# Mus musculus Tbc1d19 TBC1 domain family, member 19

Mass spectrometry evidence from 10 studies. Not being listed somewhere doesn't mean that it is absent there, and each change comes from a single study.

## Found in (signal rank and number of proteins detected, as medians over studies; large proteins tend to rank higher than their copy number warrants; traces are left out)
- brain — #3500 of 5800 (3 studies, 3300 to 6700)
- primary neurons — #4700 of 9200 (1 study)
- hypothalamus — #4200 of 6300 (1 study)
- cortical neurons — #4100 of 6000 (1 study)
- hippocampus — #4600 of 7000 (2 studies, 4200 to 4900)
- hippocampal neurons — #5500 of 8000 (1 study)

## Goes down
- brain of C57BL/6J mice; 4 weeks vs 1 week of age: 1.8× (n=9)